Protein composition of fetal bovine serum used for liposome corona formation

Fetal bovine serum is the usual supplement in cell culture medium. It is the protein source that coats nanoparticles added to cultured cells and forms their protein corona. This serum was analysed as the reference material alongside coronas isolated from rigid and soft liposomes incubated in it.

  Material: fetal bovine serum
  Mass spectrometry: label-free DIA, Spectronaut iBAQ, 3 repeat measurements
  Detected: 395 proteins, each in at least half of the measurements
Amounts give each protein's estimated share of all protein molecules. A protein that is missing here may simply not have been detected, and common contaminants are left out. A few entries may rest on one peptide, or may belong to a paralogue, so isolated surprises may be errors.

  ALB, Albumin [450000 ppm]
  SERPINA1, Alpha-1-antiproteinase [130000 ppm]
  AHSG, Alpha-2-HS-glycoprotein [100000 ppm]
  TF, Serotransferrin [59000 ppm]
  APOA1, Apolipoprotein A-I [50000 ppm]
  P02081, Hemoglobin fetal subunit beta [35000 ppm]
  HBA, Hemoglobin subunit alpha [28000 ppm]
  A2M, Alpha-2-macroglobulin [19000 ppm]
  FETUB, Fetuin-B [13000 ppm]
  AFP, Alpha-fetoprotein [12000 ppm]
  SERPINA3-4, Serpin A3-4 [10000 ppm]
  GC, Vitamin D-binding protein [8800 ppm]
  HPX, Hemopexin [6600 ppm]
  SERPINA3-7, Serpin A3-7 [5000 ppm]
  SERPINF2, Alpha-2-antiplasmin [4500 ppm]
  AGT, Angiotensinogen [4400 ppm]
  SERPINA3-1, Serpin A3-1 [4300 ppm]
  TTR, Transthyretin [4300 ppm]
  C3, Complement C3 [4100 ppm]
  AMBP, Protein AMBP [4000 ppm]
  ITIH4, Inter-alpha-trypsin inhibitor heavy chain H4 [3700 ppm]
  SERPINC1, Antithrombin-III [3100 ppm]
  A1BG, Alpha-1B-glycoprotein [3000 ppm]
  APOA2, Apolipoprotein A-II [2100 ppm]
  CFB, Complement factor B [2100 ppm]
  PLG, Plasminogen [1900 ppm]
  KNG1, Kininogen-1 [1600 ppm]
  ADIPOQ, Adiponectin [1500 ppm]
  SERPINF1, Pigment epithelium-derived factor [1500 ppm]
  ITIH3, Inter-alpha-trypsin inhibitor heavy chain H3 [1500 ppm]
  APOH, Beta-2-glycoprotein 1 [1500 ppm]
  P50448, Factor XIIa inhibitor [1400 ppm]
  F2, Prothrombin [1300 ppm]
  SERPINA7, Thyroxine-binding globulin [1200 ppm]
  RBP4, Retinol-binding protein 4 [970 ppm]
  ITIH1, Inter-alpha-trypsin inhibitor heavy chain H1 [930 ppm]
  GSN, Gelsolin [930 ppm]
  SERPINA5, Plasma serine protease inhibitor [880 ppm]
  ORM1, Alpha-1-acid glycoprotein [860 ppm]
  APOE, Apolipoprotein E [820 ppm]
  AFM, Afamin [660 ppm]
  YWHAZ, 14-3-3 protein zeta/delta [590 ppm]
  C4, Complement C4 [550 ppm]
  CFH, Complement factor H [500 ppm]
  HBB, Hemoglobin subunit beta [410 ppm]
  LUM, Lumican [400 ppm]
  SERPINA3-8, Serpin A3-8 [380 ppm]
  APOC3, Apolipoprotein C-III [360 ppm]
  C9, Complement component C9 [360 ppm]
  APOD, Apolipoprotein D [300 ppm]
  FGB, Fibrinogen beta chain [290 ppm]
  CLU, Clusterin [270 ppm]
  PFN1, Profilin-1 [260 ppm]
  TARS3, Threonine--tRNA ligase 2, cytoplasmic [250 ppm]
  CLEC3B, Tetranectin [240 ppm]
  Q2KIT0, Protein HP-20 homolog [240 ppm]
  GNAI1, Guanine nucleotide-binding protein G(i) subunit alpha-1 [210 ppm]
  C4BPA, C4b-binding protein alpha chain [210 ppm]
  FGA, Fibrinogen alpha chain [210 ppm]
  MICAL2, [F-actin]-monooxygenase MICAL2 [210 ppm]
  SERPINA3-6, Serpin A3-6 [200 ppm]
  PROS1, Vitamin K-dependent protein S [200 ppm]
  VNN1, Pantetheinase [200 ppm]
  C7, Complement component C7 [190 ppm]
  APOA4, Apolipoprotein A-IV [170 ppm]
  THBS1, Thrombospondin-1 [170 ppm]
  ACTA1, Actin, alpha skeletal muscle [170 ppm]
  CL43, Collectin-43 [150 ppm]
  GAPDH, Glyceraldehyde-3-phosphate dehydrogenase [150 ppm]
  CPB2, Carboxypeptidase B2 [150 ppm]
  P81947, Tubulin alpha-1B chain [130 ppm]
  FN1, Fibronectin [130 ppm]
  FGG, Fibrinogen gamma-B chain [130 ppm]
  PPIA, Peptidyl-prolyl cis-trans isomerase A [120 ppm]
  KLKB1, Plasma kallikrein [120 ppm]
  COMP, Cartilage oligomeric matrix protein [120 ppm]
  CD9, CD9 antigen [110 ppm]
  PNO1, RNA-binding protein PNO1 [110 ppm]
  C5, Complement C5a anaphylatoxin [110 ppm]
  LDHA, L-lactate dehydrogenase A chain [100 ppm]
  AHCY, Adenosylhomocysteinase [94 ppm]
  PRDX2, Peroxiredoxin-2 [90 ppm]
  FABP1, Fatty acid-binding protein, liver [89 ppm]
  PROC, Vitamin K-dependent protein C [88 ppm]
  F13A1, Coagulation factor XIII A chain [85 ppm]
  MAPRE2, Microtubule-associated protein RP/EB family member 2 [83 ppm]
  CPN1, Carboxypeptidase N catalytic chain [81 ppm]
  LDHB, L-lactate dehydrogenase B chain [81 ppm]
  CDH5, Cadherin-5 [80 ppm]
  SERPINA6, Corticosteroid-binding globulin [80 ppm]
  F5, Coagulation factor V [76 ppm]
  RAP1A, Ras-related protein Rap-1A [72 ppm]
  KRT7, Keratin, type II cytoskeletal 7 [71 ppm]
  KNG2, Kininogen-2 [69 ppm]
  PRDX6, Peroxiredoxin-6 [68 ppm]
  LGALS3BP, Galectin-3-binding protein [67 ppm]
  CATHL1, Cathelicidin-1 [65 ppm]
  RAN, GTP-binding nuclear protein Ran [65 ppm]
  COTL1, Coactosin-like protein [64 ppm]
  F9, Coagulation factor IX [63 ppm]
  ENO1, Alpha-enolase [63 ppm]
  ITGB2, Integrin beta-2 [62 ppm]
  CA2, Carbonic anhydrase 2 [62 ppm]
  RGN, Regucalcin [62 ppm]
  COLEC11, Collectin-11 [61 ppm]
  F10, Coagulation factor X [61 ppm]
  CNP, 2',3'-cyclic-nucleotide 3'-phosphodiesterase [60 ppm, detected in 2 of 3]
  MSN, Moesin [58 ppm]
  GSTA1, Glutathione S-transferase A1 [57 ppm]
  SULT1E1, Sulfotransferase 1E1 [56 ppm]
  FMOD, Fibromodulin [56 ppm]
  GGH, Gamma-glutamyl hydrolase [55 ppm]
  COL1A1, Collagen alpha-1(I) chain [55 ppm]
  MST1, Hepatocyte growth factor-like protein [55 ppm]
  APOC2, Apolipoprotein C-II [53 ppm]
  TGFBI, Transforming growth factor-beta-induced protein ig-h3 [52 ppm]
  PGLYRP1, Peptidoglycan recognition protein 1 [52 ppm]
  TUBB4B, Tubulin beta-4B chain [51 ppm]
  F12, Coagulation factor XII [50 ppm]
  IGF2R, Cation-independent mannose-6-phosphate receptor [50 ppm]
  EEF1A1, Elongation factor 1-alpha 1 [47 ppm]
  FTL, Ferritin light chain [45 ppm]
  HRG, Histidine-rich glycoprotein [43 ppm]
  PCYOX1, Prenylcysteine oxidase 1 [39 ppm]
  HABP2, Factor VII-activating protease [39 ppm]
  GPLD1, Phosphatidylinositol-glycan-specific phospholipase D [37 ppm]
  BHMT, Betaine--homocysteine S-methyltransferase 1 [37 ppm]
  CST3, Cystatin-C [36 ppm]
  F11, Coagulation factor XI [36 ppm]
  CD81, CD81 antigen [36 ppm]
  CAP1, Adenylyl cyclase-associated protein 1 [35 ppm]
  COL1A2, Collagen alpha-2(I) chain [34 ppm]
  HSP90AB1, Heat shock protein HSP 90-beta [32 ppm]
  CFL1, Cofilin-1 [32 ppm]
  RAB8A, Ras-related protein Rab-8A [32 ppm]
  B2M, Beta-2-microglobulin [32 ppm]
  CFD, Complement factor D [31 ppm]
  O46406, Primary amine oxidase, lung isozyme [31 ppm]
  ASS1, Argininosuccinate synthase [31 ppm]
  Q29437, Primary amine oxidase, liver isozyme [31 ppm]
  THBS4, Thrombospondin-4 [31 ppm]
  MBL, Mannose-binding protein C [30 ppm]
  SERPINB1, Leukocyte elastase inhibitor [29 ppm]
  HPD, 4-hydroxyphenylpyruvate dioxygenase [29 ppm]
  CAT, Catalase [28 ppm]
  SERPINA3-5, Serpin A3-5 [28 ppm]
  NCAM1, Neural cell adhesion molecule 1 [27 ppm]
  ACTN1, Alpha-actinin-1 [26 ppm]
  HSPA1A, Heat shock 70 kDa protein 1A [26 ppm]
  EFCC1, EF-hand and coiled-coil domain-containing protein 1 [26 ppm]
  FAP, Prolyl endopeptidase FAP [26 ppm]
  C1S, Complement C1s subcomponent [25 ppm]
  VWF, von Willebrand factor [25 ppm]
  HSP90AA1, Heat shock protein HSP 90-alpha [25 ppm]
  APOC4, Apolipoprotein C-IV [23 ppm]
  TXN, Thioredoxin [22 ppm]
  RSU1, Ras suppressor protein 1 [22 ppm]
  C1QB, Complement C1q subcomponent subunit B [22 ppm]
  YWHAE, 14-3-3 protein epsilon [22 ppm]
  Q2KIX7, Protein HP-25 homolog 1 [22 ppm]
  TUBA4A, Tubulin alpha-4A chain [22 ppm]
  GSTA2, Glutathione S-transferase A2 [22 ppm]
  PLA2G7, Platelet-activating factor acetylhydrolase [21 ppm]
  GPX3, Glutathione peroxidase 3 [21 ppm]
  CNTN1, Contactin-1 [21 ppm]
  TG, Thyroglobulin [21 ppm]
  HSPA8, Heat shock cognate 71 kDa protein [21 ppm]
  FERMT3, Fermitin family homolog 3 [21 ppm]
  BLVRB, Flavin reductase (NADPH) [20 ppm]
  NME1-2, Nucleoside diphosphate kinase A 2 [20 ppm]
  TAGLN2, Transgelin-2 [19 ppm]
  CD14, Monocyte differentiation antigen CD14 [18 ppm]
  LBP, Lipopolysaccharide-binding protein [18 ppm]
  TPM3, Tropomyosin alpha-3 chain [18 ppm]
  WDR1, WD repeat-containing protein 1 [18 ppm]
  TPI1, Triosephosphate isomerase [18 ppm]
  CTSC, Dipeptidyl peptidase 1 [18 ppm]
  P62803, Histone H4 [17 ppm]
  HP, Haptoglobin [17 ppm]
  LTF, Lactotransferrin [17 ppm]
  CAPN1, Calpain-1 catalytic subunit [16 ppm]
  NME2, Nucleoside diphosphate kinase B [16 ppm]
  PSMA1, Proteasome subunit alpha type-1 [15 ppm]
  ARPC4, Actin-related protein 2/3 complex subunit 4 [15 ppm]
  ILK, Scaffold protein ILK [15 ppm]
  PLS3, Plastin-3 [14 ppm]
  GDI2, Rab GDP dissociation inhibitor beta [14 ppm]
  CORO1A, Coronin-1A [14 ppm]
  ARHGDIB, Rho GDP-dissociation inhibitor 2 [13 ppm]
  IGFBP2, Insulin-like growth factor-binding protein 2 [13 ppm]
  VPS4B, Vacuolar protein sorting-associated protein 4B [12 ppm]
  MIF, Macrophage migration inhibitory factor [12 ppm]
  PSMB3, Proteasome subunit beta type-3 [12 ppm]
  PTX3, Pentraxin-related protein PTX3 [12 ppm]
  RHOA, Transforming protein RhoA [12 ppm]
  SOD1, Superoxide dismutase [Cu-Zn] [12 ppm]
  PGAM1, Phosphoglycerate mutase 1 [12 ppm]
  ALDH9A1, 4-trimethylaminobutyraldehyde dehydrogenase [12 ppm]
  CLIC1, Chloride intracellular channel protein 1 [11 ppm]
  RAB11B, Ras-related protein Rab-11B [11 ppm]
  PGK1, Phosphoglycerate kinase 1 [11 ppm]
  IGFBP6, Insulin-like growth factor-binding protein 6 [11 ppm]
  FTH1, Ferritin heavy chain [10 ppm]
  CCT3, T-complex protein 1 subunit gamma [9.4 ppm]
  OGN, Mimecan [9.3 ppm]
  CDH6, Cadherin-6 [9 ppm]
  PRDX1, Peroxiredoxin-1 [9 ppm]
  SPP2, Secreted phosphoprotein 24 [8.8 ppm]
  PSMA6, Proteasome subunit alpha type-6 [8.7 ppm]
  RCN3, Reticulocalbin-3 [8.7 ppm]
  ACHE, Acetylcholinesterase [8.7 ppm]
  EEF2, Elongation factor 2 [8.5 ppm]
  MYH10, Myosin-10 [8.5 ppm]
  B4GALT1, Beta-1,4-galactosyltransferase 1 [8.4 ppm]
  PYGL, Glycogen phosphorylase, liver form [8.4 ppm]
  CD44, CD44 antigen [8.3 ppm]
  ALAD, Delta-aminolevulinic acid dehydratase [8.2 ppm]
  RAP1B, Ras-related protein Rap-1b [8.2 ppm, detected in 2 of 3]
  TUBB5, Tubulin beta-5 chain [7.6 ppm]
  PCYOX1L, Prenylcysteine oxidase 1-like [7.5 ppm]
  CLTC, Clathrin heavy chain 1 [7.3 ppm]
  CTSD, Cathepsin D [7.2 ppm]
  ANXA2, Annexin A2 [7.2 ppm]
  ANXA5, Annexin A5 [7 ppm]
  B4GAT1, Beta-1,4-glucuronyltransferase 1 [6.9 ppm]
  MAN2B1, Lysosomal alpha-mannosidase [6.4 ppm]
  HAPLN1, Hyaluronan and proteoglycan link protein 1 [6.2 ppm]
  YWHAB, 14-3-3 protein beta/alpha [6.1 ppm]
  PTGR1, Prostaglandin reductase 1 [6.1 ppm]
  PSMB2, Proteasome subunit beta type-2 [5.9 ppm]
  PROZ, Vitamin K-dependent protein Z [5.7 ppm]
  MDH1, Malate dehydrogenase, cytoplasmic [5.6 ppm]
  HTRA1, Serine protease HTRA1 [5.4 ppm]
  CDH1, Cadherin-1 [5.4 ppm]
  SEPTIN7, Septin-7 [5.4 ppm]
  RPS16, Small ribosomal subunit protein uS9 [5.3 ppm]
  COL2A1, Collagen alpha-1(II) chain [5.3 ppm]
  TKT, Transketolase [5.2 ppm]
  PSMA4, Proteasome subunit alpha type-4 [5.1 ppm]
  SORD, Sorbitol dehydrogenase [5.1 ppm]
  CAPZA2, F-actin-capping protein subunit alpha-2 [5.1 ppm]
  GFM2, Ribosome-releasing factor 2, mitochondrial [5 ppm]
  BPIFB1, BPI fold-containing family B member 1 [5 ppm]
  PNP, Purine nucleoside phosphorylase [5 ppm]
  LECT2, Leukocyte cell-derived chemotaxin-2 [4.9 ppm]
  GNB2, Guanine nucleotide-binding protein G(I)/G(S)/G(T) subunit beta-2 [4.8 ppm, detected in 2 of 3]
  PLA1A, Phospholipase A1 member A [4.8 ppm]
  CBR1, Carbonyl reductase [NADPH] 1 [4.8 ppm]
  SELENOP, Selenoprotein P [4.6 ppm]
  C6, Complement component C6 [4.6 ppm]
  ARG1, Arginase-1 [4.5 ppm]
  ADH5, Alcohol dehydrogenase class-3 [4.5 ppm]
  HSP90B1, Endoplasmin [4.4 ppm]
  MAT1A, S-adenosylmethionine synthase isoform type-1 [4.4 ppm]
  ASPN, Asporin [4.3 ppm]
  TUBB2B, Tubulin beta-2B chain [4.3 ppm]
  MYOC, Myocilin [4.3 ppm]
  TALDO1, Transaldolase [4.2 ppm]
  CAPZA1, F-actin-capping protein subunit alpha-1 [4.2 ppm, detected in 2 of 3]
  SH3BGRL3, SH3 domain-binding glutamic acid-rich-like protein 3 [3.9 ppm]
  EHD1, EH domain-containing protein 1 [3.9 ppm]
  GPI, Glucose-6-phosphate isomerase [3.9 ppm]
  LIPC, Hepatic triacylglycerol lipase [3.9 ppm]
  PEBP1, Phosphatidylethanolamine-binding protein 1 [3.8 ppm]
  RAC1, Ras-related C3 botulinum toxin substrate 1 [3.7 ppm]
  HSPA5, Endoplasmic reticulum chaperone BiP [3.7 ppm]
  COL10A1, Collagen alpha-1(X) chain [3.6 ppm]
  CTSS, Cathepsin S [3.6 ppm]
  HSPB1, Heat shock protein beta-1 [3.6 ppm]
  PPIB, Peptidyl-prolyl cis-trans isomerase B [3.6 ppm]
  IGF2, Insulin-like growth factor 2 [3.5 ppm]
  EIF4A2, Eukaryotic initiation factor 4A-II [3.5 ppm]
  BORCS6, BLOC-1-related complex subunit 6 [3.4 ppm]
  VASP, Vasodilator-stimulated phosphoprotein [3.3 ppm]
  ACAN, Aggrecan core protein [3.3 ppm]
  PROCR, Endothelial protein C receptor [3.3 ppm, detected in 2 of 3]
  P4HB, Protein disulfide-isomerase [3.2 ppm]
  RAB7A, Ras-related protein Rab-7a [3.2 ppm, detected in 2 of 3]
  C1QA, Complement C1q subcomponent subunit A [3.2 ppm]
  TPM2, Tropomyosin beta chain [3.1 ppm]
  SLC2A1, Solute carrier family 2, facilitated glucose transporter member 1 [3.1 ppm]
  MYL6, Myosin light polypeptide 6 [3 ppm]
  ENPP2, Autotaxin [3 ppm]
  PHGDH, D-3-phosphoglycerate dehydrogenase [3 ppm]
  CTSZ, Cathepsin Z [3 ppm]
  VCP, Transitional endoplasmic reticulum ATPase [2.9 ppm]
  FCN2, Ficolin-2 [2.8 ppm, detected in 2 of 3]
  ACLY, ATP-citrate synthase [2.8 ppm]
  DPYSL2, Dihydropyrimidinase-related protein 2 [2.7 ppm]
  LGALS1, Galectin-1 [2.6 ppm, detected in 2 of 3]
  PGM1, Phosphoglucomutase-1 [2.5 ppm]
  IDH1, Isocitrate dehydrogenase [NADP] cytoplasmic [2.4 ppm, detected in 2 of 3]
  P13753, BOLA class I histocompatibility antigen, alpha chain BL3-7 [2.4 ppm]
  GALK1, Galactokinase [2.4 ppm]
  ITGA2, Integrin alpha-2 [2.3 ppm]
  PTPA, Serine/threonine-protein phosphatase 2A activator [2.2 ppm]
  CAPNS1, Calpain small subunit 1 [2.2 ppm]
  PYGB, Glycogen phosphorylase, brain form [2.2 ppm]
  RPL10A, Large ribosomal subunit protein uL1 [2.2 ppm, detected in 2 of 3]
  PDIA3, Protein disulfide-isomerase A3 [2.1 ppm]
  CDC42, Cell division control protein 42 homolog [2 ppm, detected in 2 of 3]
  ADGRE5, Adhesion G protein-coupled receptor E5 [2 ppm]
  ACO1, Cytoplasmic aconitate hydratase [2 ppm]
  ADSL, Adenylosuccinate lyase [2 ppm]
  CSRP1, Cysteine and glycine-rich protein 1 [1.8 ppm, detected in 2 of 3]
  YWHAQ, 14-3-3 protein theta [1.8 ppm]
  ITIH2, Inter-alpha-trypsin inhibitor heavy chain H2 [1.7 ppm]
  EEF1G, Elongation factor 1-gamma [1.7 ppm]
  GPX1, Glutathione peroxidase 1 [1.6 ppm]
  LOX, Protein-lysine 6-oxidase [1.6 ppm]
  PFKL, ATP-dependent 6-phosphofructokinase, liver type [1.6 ppm]
  ITGB1, Integrin beta-1 [1.6 ppm]
  CD36, Platelet glycoprotein 4 [1.6 ppm]
  SMPD1, Sphingomyelin phosphodiesterase [1.5 ppm]
  SPARC, SPARC [1.5 ppm]
  CAPZB, F-actin-capping protein subunit beta [1.5 ppm, detected in 2 of 3]
  EZR, Ezrin [1.4 ppm]
  MMP2, 72 kDa type IV collagenase [1.4 ppm]
  F7, Coagulation factor VII [1.4 ppm]
  HSPA13, Heat shock 70 kDa protein 13 [1.4 ppm]
  BGN, Biglycan [1.3 ppm, detected in 2 of 3]
  ANXA1, Annexin A1 [1.3 ppm, detected in 2 of 3]
  GNPTG, N-acetylglucosamine-1-phosphotransferase subunit gamma [1.3 ppm, detected in 2 of 3]
  YWHAG, 14-3-3 protein gamma [1.3 ppm]
  RAB1B, Ras-related protein Rab-1B [1.3 ppm]
  TIE1, Tyrosine-protein kinase receptor Tie-1 [1.3 ppm]
  RAB8B, Ras-related protein Rab-8B [1.3 ppm]
  FAH, Fumarylacetoacetase [1.3 ppm]
  HMGB1, High mobility group protein B1 [1.2 ppm, detected in 2 of 3]
  SARS1, Serine--tRNA ligase, cytoplasmic [1.2 ppm]
  SAA4, Serum amyloid A-4 protein [1.2 ppm, detected in 2 of 3]
  PSMA3, Proteasome subunit alpha type-3 [1.2 ppm]
  GNB1, Guanine nucleotide-binding protein G(I)/G(S)/G(T) subunit beta-1 [1.1 ppm]
  NDRG2, Protein NDRG2 [1.1 ppm, detected in 2 of 3]
  ACE2, Angiotensin-converting enzyme 2 [1.1 ppm]
  DDAH2, Putative hydrolase DDAH2 [1.1 ppm, detected in 2 of 3]
  CNDP2, Cytosolic non-specific dipeptidase [1 ppm]
  HAGH, Hydroxyacylglutathione hydrolase, mitochondrial [1 ppm]
  GNAS, Neuroendocrine secretory protein 55 [0.95 ppm]
  ACTN4, Alpha-actinin-4 [0.94 ppm]
  APRT, Adenine phosphoribosyltransferase [0.93 ppm, detected in 2 of 3]
  LMO3, LIM domain only protein 3 [0.9 ppm, detected in 2 of 3]
  GSTM1, Glutathione S-transferase Mu 1 [0.89 ppm, detected in 2 of 3]
  NAP1L1, Nucleosome assembly protein 1-like 1 [0.87 ppm]
  APMAP, Adipocyte plasma membrane-associated protein [0.85 ppm]
  PSMA2, Proteasome subunit alpha type-2 [0.8 ppm]
  ACE, Angiotensin-converting enzyme [0.76 ppm]
  P13752, BOLA class I histocompatibility antigen, alpha chain BL3-6 [0.71 ppm, detected in 2 of 3]
  PCBP1, Poly(rC)-binding protein 1 [0.7 ppm, detected in 2 of 3]
  LIMS2, LIM and senescent cell antigen-like-containing domain protein 2 [0.69 ppm, detected in 2 of 3]
  ATP6V1A, V-type proton ATPase catalytic subunit A [0.65 ppm]
  MYH7, Myosin-7 [0.64 ppm]
  CCT6A, T-complex protein 1 subunit zeta [0.63 ppm]
  DNASE2, Deoxyribonuclease-2-alpha [0.63 ppm, detected in 2 of 3]
  DARS1, Aspartate--tRNA ligase, cytoplasmic [0.59 ppm, detected in 2 of 3]
  WASF2, Actin-binding protein WASF2 [0.56 ppm]
  RAB13, Ras-related protein Rab-13 [0.55 ppm, detected in 2 of 3]
  CRIP2, Cysteine-rich protein 2 [0.55 ppm, detected in 2 of 3]
  HAAO, 3-hydroxyanthranilate 3,4-dioxygenase [0.52 ppm]
  RPL8, Large ribosomal subunit protein uL2 [0.51 ppm, detected in 2 of 3]
  PSMB6, Proteasome subunit beta type-6 [0.51 ppm]
  ALDH1A1, Aldehyde dehydrogenase 1A1 [0.49 ppm]
  RASGRP2, RAS guanyl-releasing protein 2 [0.42 ppm, detected in 2 of 3]
  HSPA1B, Heat shock 70 kDa protein 1B [0.41 ppm, detected in 2 of 3]
  ACTR3, Actin-related protein 3 [0.4 ppm, detected in 2 of 3]
  PSMD5, 26S proteasome non-ATPase regulatory subunit 5 [0.39 ppm, detected in 2 of 3]
  ANXA6, Annexin A6 [0.36 ppm, detected in 2 of 3]
  ATIC, Bifunctional purine biosynthesis protein ATIC [0.35 ppm, detected in 2 of 3]
  STIP1, Stress-induced-phosphoprotein 1 [0.33 ppm, detected in 2 of 3]
  SLC2A3, Solute carrier family 2, facilitated glucose transporter member 3 [0.31 ppm, detected in 2 of 3]
  RPL10, Large ribosomal subunit protein uL16 [0.31 ppm]
  RPS2, Small ribosomal subunit protein uS5 [0.29 ppm, detected in 2 of 3]
  DPP4, Dipeptidyl peptidase 4 [0.29 ppm, detected in 2 of 3]
  THOP1, Thimet oligopeptidase [0.28 ppm]
  CCT2, T-complex protein 1 subunit beta [0.28 ppm, detected in 2 of 3]
  TCP1, T-complex protein 1 subunit alpha [0.28 ppm, detected in 2 of 3]
  ZRANB1, Ubiquitin thioesterase ZRANB1 [0.24 ppm, detected in 2 of 3]
  CALR, Calreticulin [0.23 ppm, detected in 2 of 3]
  FLOT1, Flotillin-1 [0.22 ppm, detected in 2 of 3]
  MMP9, Matrix metalloproteinase-9 [0.22 ppm, detected in 2 of 3]
  MYLK, Myosin light chain kinase, smooth muscle [0.22 ppm, detected in 2 of 3]
  PPP1CA, Serine/threonine-protein phosphatase PP1-alpha catalytic subunit [0.2 ppm, detected in 2 of 3]
  PSMD2, 26S proteasome non-ATPase regulatory subunit 2 [0.14 ppm, detected in 2 of 3]
  NHERF1, Na(+)/H(+) exchange regulatory cofactor NHE-RF1 [0.07 ppm]
  GPR108, Protein GPR108 [0.065 ppm, detected in 2 of 3]
  SLC1A1, Excitatory amino acid transporter 3 [0.064 ppm, detected in 2 of 3]
  VCAN, Versican core protein [0.054 ppm, detected in 2 of 3]
  PSMC5, 26S proteasome regulatory subunit 8 [0.054 ppm, detected in 2 of 3]
  CTSB, Cathepsin B [0.052 ppm, detected in 2 of 3]
  NAGA, Alpha-N-acetylgalactosaminidase [0.049 ppm, detected in 2 of 3]
  ART5, Ecto-ADP-ribosyltransferase 5 [0.049 ppm, detected in 2 of 3]
  PLBD2, Putative phospholipase B-like 2 [0.035 ppm, detected in 2 of 3]
  SEPTIN11, Septin-11 [0.033 ppm, detected in 2 of 3]
  RPL11, Large ribosomal subunit protein uL5 [0.031 ppm]
  COL4A1, Collagen alpha-1(IV) chain [0.001 ppm, detected in 2 of 3]

Albumin leads the list, followed by alpha-1-antiproteinase, alpha-2-HS-glycoprotein (fetuin-A) and transferrin. Fetal markers such as alpha-fetoprotein and the fetal hemoglobin beta subunit are prominent, as expected for serum drawn from a fetus. The hemoglobin chains likely come at least partly from red cells lysed during collection. The three replicates are technical repeats of a single serum sample, not separate sera.